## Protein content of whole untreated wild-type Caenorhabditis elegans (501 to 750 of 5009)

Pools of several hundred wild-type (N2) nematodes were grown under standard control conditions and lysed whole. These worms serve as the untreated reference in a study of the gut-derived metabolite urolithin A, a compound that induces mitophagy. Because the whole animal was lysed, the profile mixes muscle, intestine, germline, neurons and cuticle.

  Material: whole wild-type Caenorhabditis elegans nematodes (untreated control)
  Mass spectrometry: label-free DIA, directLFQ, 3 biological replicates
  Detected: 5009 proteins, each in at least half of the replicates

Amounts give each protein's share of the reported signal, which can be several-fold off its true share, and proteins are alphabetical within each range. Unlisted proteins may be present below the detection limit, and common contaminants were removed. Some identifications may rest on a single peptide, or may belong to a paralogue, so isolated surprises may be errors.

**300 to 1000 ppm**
  aagr-3 – Glucosidase II subunit alpha [Q20239]
  adsl-1 – Adenylosuccinate lyase [Q21774]
  aldo-1 – Fructose-bisphosphate aldolase 1 [P54216]
  asp-6 – Aspartic protease 6 [O01530]
  B0250.5 – Probable 3-hydroxyisobutyrate dehydrogenase, mitochondrial [Q9XTI0]
  CELE_F53F4.11 – Ribosomal L1 domain-containing protein [Q20720]
  CELE_K07E3.4 – formate--tetrahydrofolate ligase [Q21284]
  CELE_T09B4.8 – Alanine--glyoxylate aminotransferase 2, mitochondrial [O02158]
  CELE_Y43F8B.1 – Prion-like-(Q/N-rich)-domain-bearing protein [B7FAR9]
  cpl-1 – Cathepsin L-like [O45734]
  cpt-2 – Calponin-homology (CH) domain-containing protein [G5ECS9]
  ctc-2 – Cytochrome c oxidase subunit 2 [P24894]
  dpy-18 – Prolyl 4-hydroxylase subunit alpha-1 [Q10576]
  dyn-1 – Dynamin [P39055]
  F09E5.3 – Putative deoxyribose-phosphate aldolase [Q19264]
  fkb-2 – peptidylprolyl isomerase [Q9U2Q8]
  fln-2 – Calponin-homology (CH) domain-containing protein [D0VWL6]
  hrg-11.3 – C-type LECtin [G5ECR0]
  ima-3 – Importin subunit alpha-3 [Q19969]
  lbp-2 – Fatty acid-binding protein homolog 2 [Q20224]
  mct-6 – Major facilitator superfamily (MFS) profile domain-containing protein [O17328]
  ndub-6 – NADH dehydrogenase [ubiquinone] 1 beta subcomplex subunit 6 [Q23597]
  nduf-7 – Probable NADH dehydrogenase [ubiquinone] iron-sulfur protein 7, mitochondrial [Q94360]
  ngp-1 – Nucleolar GTP-binding protein 2 [Q9XXN4]
  pab-2 – Polyadenylate-binding protein [Q19579]
  pat-12 – Protein pat-12 [Q95QA6]
  phb-1 – Mitochondrial prohibitin complex protein 1 [Q9BKU4]
  prp-19 – Pre-mRNA-processing factor 19 [Q10051]
  R05D3.6 – Putative ATP synthase subunit epsilon, mitochondrial [P34539]
  rbm-3.2 – RRM domain-containing protein [O45713]
  rpl-38 – Large ribosomal subunit protein eL38 [O17570]
  rpn-6.1 – Probable 26S proteasome regulatory subunit rpn-6.1 [Q20938]
  rpt-3 – Probable 26S proteasome regulatory subunit 6B [P46502]
  sptl-1 – Serine palmitoyltransferase 1 [P91079]
  sucl-2 – Succinate--CoA ligase [ADP/GDP-forming] subunit alpha, mitochondrial [O02642]
  sur-5 – Acetoacetyl-CoA synthetase [Q21166]
  top-2 – DNA topoisomerase 2 top-2 [Q23670]
  ugt-62 – UDP-glucuronosyltransferase [Q21603]

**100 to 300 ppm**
  aagr-4 – Glycoside hydrolase family 31 N-terminal domain-containing protein [O17352]
  abcf-3 – ABC transporter domain-containing protein [Q20306]
  AC3.5 – Aminopeptidase-like protein AC3.5 [Q17405]
  acdh-10 – Probable medium-chain specific acyl-CoA dehydrogenase 10, mitochondrial [Q22347]
  acdh-3 – Short/branched chain specific acyl-CoA dehydrogenase, mitochondrial [O44549]
  acdh-9 – Isobutyryl-CoA dehydrogenase, mitochondrial [Q95YB2]
  acs-14 – 4-coumarate--CoA ligase [Q19339]
  acs-19 – Acetyl-coenzyme A synthetase [Q18496]
  acs-5 – Long-chain-fatty-acid--CoA ligase [Q9XWD1]
  ads-1 – Alkyldihydroxyacetonephosphate synthase [O45218]
  alh-12 – Aldehyde dehydrogenase domain-containing protein [Q7Z1Q3]
  alh-3 – 10-formyltetrahydrofolate dehydrogenase [G5ECV9]
  alh-4 – Aldehyde dehydrogenase [A0A486WWU7]
  alh-6 – Multifunctional fusion protein [G5EC31]
  arp-1 – Actin [Q9NA98]
  art-1 – Probable very-long-chain enoyl-CoA reductase art-1 [Q9N5Y2]
  asg-1/asg-2 – Probable ATP synthase subunit g 1, mitochondrial [P90921]
  asg-2 – Probable ATP synthase subunit g 2, mitochondrial [Q18803]
  asp-4 – Aspartic protease 4 [Q21966]
  attf-2 – AT hook Transcription Factor family [O17406]
  B0495.7 – Putative endoplasmic reticulum metallopeptidase 1-A [Q09216]
  C06A6.4 – N-acyl-aliphatic-L-amino acid amidohydrolase [Q5WRS4]
  C14B9.2 – Probable protein disulfide-isomerase A4 [P34329]
  C14C10.5 – Proteasome activator complex subunit 4 [Q17971]
  C14F11.4 – AIP3 domain-containing protein [B3WFT8]
  C16A3.5 – NADH dehydrogenase [ubiquinone] 1 beta subcomplex subunit 9 [Q18036]
  C27H6.8 – MYG1 protein C27H6.8 [O17606]
  C39D10.7 – Chitin-binding type-2 domain-containing protein [Q18529]
  C44B7.5 – Uncharacterized protein C44B7.5 [Q18594]
  cap-1 – F-actin-capping protein subunit alpha [P34685]
  CELE_F32A11.1 – Mitochondrial import inner membrane translocase subunit Tim21 [O62198]
  CELE_F33D11.10 – RNA helicase [O44781]
  CELE_F46H5.7 – AMPK1_CBM domain-containing protein [H2L049]
  CELE_F49E2.5 – Nucleolar protein 16 [A0A4V0IKJ7]
  CELE_H06I04.3 – Putative rRNA methyltransferase [Q9N5N9]
  CELE_K04C2.2 – DNA polymerase V [Q21210]
  CELE_K12C11.1 – Xaa-Pro dipeptidase [O44995]
  CELE_R13H4.2 – Uncharacterized protein [A5Z2W3]
  CELE_T04A8.7 – 1,4-alpha-glucan branching enzyme [Q22137]
  CELE_T14G8.3 – Hypoxia up-regulated protein 1 [Q22515]
  CELE_T19B10.2 – DUF19 domain-containing protein [Q22562]
  CELE_T24H7.2 – Hypoxia up-regulated protein 1 [Q22758]
  CELE_T28D6.6 – Developmentally-regulated GTP-binding protein 1 [G5EGL2]
  CELE_W07E11.1 – glutamate synthase (NADH) [K8F7V7]
  CELE_Y22D7AL.10 – 10 kDa heat shock protein, mitochondrial [Q965Q1]
  CELE_Y39G8B.1 – NADP-dependent oxidoreductase domain-containing protein [Q9NAI5]
  CELE_Y46E12BL.2 – Ribosomal RNA-processing protein 12-like conserved domain-containing protein [Q965N8]
  CELE_Y47G6A.22 – DeHydrogenases, Short chain [Q8MXS8]
  CELE_ZK1055.7 – Protein F37C4.5 [O76449]
  CELE_ZK1321.4 – PDZ domain-containing protein [G5EDL9]
  clp-1 – Calpain clp-1 [P34308]
  copd-1 – Probable coatomer subunit delta [Q09236]
  cpr-6 – Cathepsin B-like cysteine proteinase 6 [P43510]
  cpz-1 – Cathepsin Z-1 [G5EGP8]
  cra-1 – N-terminal acetyltransferase B complex subunit NAA25 homolog [Q21986]
  cth-2 – Putative cystathionine gamma-lyase 2 [P55216]
  ctsa-2 – Carboxypeptidase [Q94269]
  cyc-1 – Cytochrome c domain-containing protein [Q18853]
  cysl-1 – Cysteine synthase 1 [Q93244]
  cysl-2 – Bifunctional L-3-cyanoalanine synthase/cysteine synthase [O45679]
  d1054.10 – DUF1525 domain-containing protein [Q18943]
  daf-22 – Non-specific lipid-transfer protein-like 2 [G5EDP2]
  daf-41 – Co-chaperone protein daf-41 [Q23280]
  dao-5 – Nucleolar protein dao-5 [Q9XVS4]
  dct-18 – DAF-16/FOXO Controlled, germline Tumor affecting [O62277]
  ddx-19 – RNA helicase [Q22308]
  dhgd-1 – D-2-hydroxyglutarate dehydrogenase, mitochondrial [G5EE46]
  dhs-6 – Hydroxysteroid dehydrogenase-like protein 2 [Q09979]
  dif-1 – Protein dif-1 [Q27257]
  dnj-11 – DnaJ homolog subfamily C member 2 [Q94216]
  dnj-12 – DNaJ domain (Prokaryotic heat shock protein) [O45502]
  dnj-20 – DnaJ homolog dnj-20 [Q8MPX3]
  dnpp-1 – Aspartyl aminopeptidase [Q19087]
  dsc-4 – Microsomal triglyceride transfer protein homolog [G5ECG7]
  eef-1B.1/eef-1B.2 – Probable elongation factor 1-beta/1-delta 1 [P34460]
  eelo-2 – Peptidase M3A/M3B catalytic domain-containing protein [O62512]
  egl-4 – cGMP-dependent protein kinase egl-4 [O76360]
  eif-2A – Eukaryotic translation initiation factor 2A [Q19052]
  eif-2beta – Eukaryotic translation initiation factor 2 subunit 2 [Q21230]
  eif-3.I – Eukaryotic translation initiation factor 3 subunit I [Q965S8]
  eif-3.K – Eukaryotic translation initiation factor 3 subunit K [Q9XUP3]
  eif-6 – Eukaryotic translation initiation factor 6 [O62106]
  emb-8 – NADPH--cytochrome P450 reductase [Q09590]
  eps-8 – SH3 domain-containing protein [A0A4V6M3U0]
  erfa-1 – Eukaryotic peptide chain release factor subunit 1 [O16520]
  etfb-1 – Electron transfer flavoprotein subunit beta [Q9TXI4]
  F14E5.2 – Golgi apparatus protein 1 homolog [Q19459]
  fars-1 – phenylalanine--tRNA ligase [Q9GYS8]
  ftt-2 – 14-3-3-like protein 2 [Q20655]
  gfat-1 – glutamine--fructose-6-phosphate transaminase (isomerizing) [Q19130]
  gfm-1 – Elongation factor G, mitochondrial [Q9XV52]
  gmps-1 – Probable GMP synthase [glutamine-hydrolyzing] [Q09580]
  gpdh-3 – Probable glycerol-3-phosphate dehydrogenase, mitochondrial [P90795]
  gsp-2/gsp-1 – Serine/threonine-protein phosphatase PP1-beta [P48727]
  gsy-1 – Glycogen [starch] synthase [Q9U2D9]
  hacl-1 – 2-hydroxyacyl-CoA lyase [Q17474]
  hadb-1 – Probable 3-ketoacyl-CoA thiolase [P34255]
  hecd-1 – E3 ubiquitin-protein ligase hecd-1 [V6CLA2]
  him-4 – Hemicentin [G5EG33]
  his-74 – Histone H3.3-like type 2 [Q27532]
  hpo-19 – NADH-cytochrome b5 reductase [O16521]
  hpo-34 – ZM domain-containing protein [K8FDY0]
  hrg-11.2 – C-type LECtin [Q19853]
  hsp-12.2 – Heat shock protein Hsp-12.2 [P34328]
  hsp-75 – Histidine kinase/HSP90-like ATPase domain-containing protein [Q2L6Y6]
  idhg-1 – Isocitrate dehydrogenase [NAD] subunit, mitochondrial [Q20049]
  ifc-1/ifc-2 – Intermediate filament protein ifc-1 [O45168]
  ifet-1 – Translational repressor ifet-1 [Q20898]
  ifp-1 – Intermediate filament protein ifp-1 [Q09501]
  ile-1 – ERGIC-53-like protein [G5EDE8]
  ilys-5 – lysozyme [Q19698]
  immt-2 – MICOS complex subunit MIC60-2 [Q9XXN2]
  imph-1 – K Homology domain-containing protein [K8FE02]
  inos-1 – Inositol-3-phosphate synthase [G5ED01]
  irg-8 – CUB_2 domain-containing protein [H2L0Q1]
  K02F3.2 – Probable calcium-binding mitochondrial carrier K02F3.2 [Q21153]
  K11H3.3 – Putative tricarboxylate transport protein, mitochondrial [P34519]
  kin-19 – Casein kinase I isoform alpha [P42168]
  lam-1 – Laminin subunit beta-1 [O44565]
  lap-1 – Leucine aminopeptidase 1 [P34629]
  lbp-1/lbp-2 – Fatty acid-binding protein homolog 1 [Q20223]
  lec-4 – Galectin [Q18625]
  let-2 – Collagen alpha-2(IV) chain [P17140]
  let-502 – Rho-associated protein kinase let-502 [P92199]
  let-767 – Very-long-chain 3-oxooacyl-coA reductase let-767 [Q09517]
  lpd-5 – NADH dehydrogenase [ubiquinone] iron-sulfur protein 4, mitochondrial [Q9N4L8]
  lpd-7 – Pescadillo homolog [Q95Y89]
  math-33 – Ubiquitin carboxyl-terminal hydrolase 7 [Q7JKC3]
  mbf-1 – HTH cro/C1-type domain-containing protein [Q9XTV4]
  mcm-5 – DNA replication licensing factor mcm-5 [Q21902]
  mcm-6 – DNA replication licensing factor mcm-6 [P34647]
  men-1 – Malic enzyme [Q9U296]
  metr-1 – Probable methionine synthase [Q09582]
  mlc-2 – Myosin regulatory light chain 2 [P19626]
  mlc-3 – Myosin, essential light chain [P53014]
  mma-1 – Leucine-rich PPR motif-containing protein, mitochondrial [Q17974]
  mmcm-1 – Probable methylmalonyl-CoA mutase, mitochondrial [Q23381]
  mtch-1 – Mitochondrial carrier [H2KYJ5]
  mthf-1 – Probable methylenetetrahydrofolate reductase (NADPH) [Q17693]
  mup-4 – Transmembrane matrix receptor MUP-4 [Q21281]
  ndua-2 – NADH dehydrogenase [ubiquinone] 1 alpha subcomplex subunit 2 [Q9XWG2]
  ndub-10 – NADH dehydrogenase [ubiquinone] 1 beta subcomplex subunit 10 [Q93831]
  nep-17 – Peptidase_M13_N domain-containing protein [O45569]
  nid-1 – Nidogen [Q93791]
  nifk-1 – RRM domain-containing protein [Q22135]
  nkb-3 – Probable sodium/potassium-transporting ATPase subunit beta-3 [Q9XUY5]
  nlt-1 – Non-specific lipid-transfer protein-like 1 [Q23655]
  npp-10 – Nuclear pore complex protein Nup98-Nup96 [G5EEH9]
  npp-12 – BIG2 domain-containing protein [P91495]
  nrfl-1 – Na(+)/H(+) exchange regulatory cofactor-like protein nrfl-1 [G5EDM4]
  nsun-1 – 26S rRNA (cytosine-C(5))-methyltransferase nsun-1 [Q9TYV5]
  nud-1 – Nuclear migration protein nudC [G5EE74]
  nuo-1 – NADH dehydrogenase [ubiquinone] flavoprotein 1, mitochondrial [Q17880]
  ostb-1 – Dolichyl-diphosphooligosaccharide--protein glycosyltransferase 48 kDa subunit [P45971]
  pas-6 – Proteasome subunit alpha type-1 [O44156]
  pfk-1.1 – ATP-dependent 6-phosphofructokinase 1 [Q9TZL8]
  pgl-3 – Guanyl-specific ribonuclease pgl-3 [G5EBV6]
  pgm-3 – Phosphoacetylglucosamine mutase [Q19680]
  phy-2 – Prolyl 4-hydroxylase subunit alpha-2 [Q20065]
  plin-1 – Perilipin-1 homolog [A8WHP8]
  ppw-1 – Piwi domain-containing protein [Q86NJ8]
  prdx-3 – Probable peroxiredoxin prdx-3 [Q21824]
  pyp-1 – Inorganic pyrophosphatase 1 [Q18680]
  rab-10 – Ras-related protein Rab-10 [Q94148]
  rab-7 – Ras-related protein Rab-7a [Q23146]
  ran-3 – Regulator of chromosome condensation [Q18211]
  rho-1 – Ras-like GTP-binding protein rhoA [Q22038]
  rmd-2 – TPR_REGION domain-containing protein [Q8MQB5]
  rnr-1 – Ribonucleoside-diphosphate reductase large subunit [Q03604]
  rpa-1 – Probable replication factor A 73 kDa subunit [Q19537]
  rpl-29 – 60S ribosomal protein L29 [O45226]
  rpn-8 – 26S proteasome non-ATPase regulatory subunit 7 [O61792]
  rpn-9 – 26S proteasome non-ATPase regulatory subunit 13 [Q22253]
  rps-10 – Plectin/eS10 N-terminal domain-containing protein [O01869]
  rps-27A – Ubiquitin-like protein 1-ribosomal protein eS31 fusion protein [P37165]
  rpt-5 – 26S protease regulatory subunit 6A [O76371]
  rsp-1 – Probable splicing factor, arginine/serine-rich 1 [Q23121]
  ruvb-2 – RuvB-like 2 [Q9GZH2]
  sams-3/sams-4 – Probable S-adenosylmethionine synthase 3 [P50305]
  sec-24.1 – Protein transport protein Sec24C [Q19371]
  sec-61.b – Protein transport protein Sec61 subunit beta [Q95XS2]
  smo-1 – Small ubiquitin-related modifier [P55853]
  snr-1 – Small nuclear ribonucleoprotein Sm D3 [Q17348]
  spg-7 – AFG3-like protein spg-7 [Q9N3T5]
  spl-1 – Sphingosine-1-phosphate lyase [Q9Y194]
  sqv-4 – UDP-glucose 6-dehydrogenase [Q19905]
  srpa-68 – Signal recognition particle subunit SRP68 [Q20822]
  srpa-72 – Signal recognition particle subunit SRP72 [P91240]
  tag-273 – LIM zinc-binding domain-containing protein [A0A061AD47]
  tbb-4/tbb-2 – Tubulin beta-4 chain [P41937]
  tdo-2 – Tryptophan 2,3-dioxygenase [Q09474]
  tmed-4 – GOLD domain-containing protein [Q9U1Z4]
  trap-4 – Translocon-associated protein subunit delta [Q9U238]
  ttx-7 – Inositol monophosphatase ttx-7 [Q19420]
  txdc-12.1 – Thioredoxin domain-containing protein [Q9NA78]
  uaf-1 – Splicing factor U2AF 65 kDa subunit [P90978]
  ucr-2.2 – Peptidase M16 N-terminal domain-containing protein [Q22370]
  uggt-1 – UDP-Glucose Glycoprotein glucosylTransferase [Q9GPA0]
  ugt-22 – UDP-glucuronosyltransferase [Q9U3Q6]
  unc-116 – Kinesin heavy chain [P34540]
  unc-44 – AO66 ankyrin [Q17490]
  upb-1 – Beta-ureidopropionase [Q19437]
  usp-4 – Ubiquitin carboxyl-terminal hydrolase [V6CJY2]
  vha-2 – V-type proton ATPase 16 kDa proteolipid subunit c 2 [C0HLB3]
  vha-5 – V-type proton ATPase 116 kDa subunit a 2 [G5EEK9]
  vha-6 – V-type proton ATPase 116 kDa subunit a 3 [G5EGP4]
  vit-3 – Vitellogenin-3 [Q9N4J2]
  vps-4 – vesicle-fusing ATPase [Q9BL83]
  wago-4 – Argonaute protein wago-4 [O62275]
  yars-1 – Tyrosine--tRNA ligase [G5ED95]
  zig-12 – Ig-like domain-containing protein [Q21465]
  zyg-9 – Zygote defective protein 9 [G5EEM5]